Title: H2bc9 (Histone H2B type 1-H), Mus musculus [Q64478]

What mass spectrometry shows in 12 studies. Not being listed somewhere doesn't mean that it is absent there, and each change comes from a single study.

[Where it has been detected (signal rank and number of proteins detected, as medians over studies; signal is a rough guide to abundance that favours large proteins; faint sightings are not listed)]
• Pfa1 embryonic fibroblasts	#1 of 1900 (1 study)
• blood basophils	#2 of 3700 (1 study)
• T-cell blasts	#5 of 4100 (1 study)
• small mesenteric artery	#23 of 1100 (1 study)
• middle cerebral artery	#31 of 1100 (1 study)
• fibroblasts	#87 of 7900 (1 study)
• kidney (Mus musculus with Mouse kidney parvovirus)	#320 of 2100 (1 study)

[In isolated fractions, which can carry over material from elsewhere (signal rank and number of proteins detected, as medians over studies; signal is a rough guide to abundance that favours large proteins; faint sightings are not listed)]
• gonadal white adipocytes, culture medium	#5 of 6900 (1 study)
• liver, membranes	#12 of 3500 (1 study)
• heart, decellularized extracellular matrix	#46 of 2600 (1 study)
• T-cell blasts, exosomes	#51 of 3100 (1 study)
• liver, post-nuclear supernatant	#72 of 3800 (1 study)
• T-cell blasts, T-cell immunological synaptosomes	#160 of 3300 (1 study)
• mouse embryonic fibroblasts, extracellular vesicles	#69 of 380 (1 study)

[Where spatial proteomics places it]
• nucleus	RAW264.7 cells

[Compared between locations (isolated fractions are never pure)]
• TIS vs parental cell lysate, in Mus musculus T-cell blasts: 11× lower (n=3)
• exosomes vs parental cell lysate, in Mus musculus T-cell blasts: 2.3× lower (n=3)
• TIS vs parental cell lysate, in Mus musculus T-cell blasts: 17× lower (n=3)
• exosomes vs parental cell lysate, in Mus musculus T-cell blasts: 1.8× lower (n=3)